# CD99, CD99 molecule in Bos taurus

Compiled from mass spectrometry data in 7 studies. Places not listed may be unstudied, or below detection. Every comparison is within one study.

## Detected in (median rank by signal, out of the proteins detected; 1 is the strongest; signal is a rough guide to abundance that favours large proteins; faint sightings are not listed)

endometrial epithelial cells  rank 1100 of 1700 (1 study)
granulosa cells  rank 1800 of 4100 (1 study)
submandibular gland  rank 1900 of 3100 (1 study)
rumen epithelium  rank 2100 of 3000 (1 study)
arcuate nucleus  rank 2500 of 4300 (1 study)

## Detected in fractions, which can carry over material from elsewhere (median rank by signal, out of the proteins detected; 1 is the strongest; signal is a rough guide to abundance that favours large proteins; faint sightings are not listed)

heart, mitochondria  rank 500 of 3500 (1 study)
uterine fluid, extracellular vesicles  rank 580 of 2100 (1 study)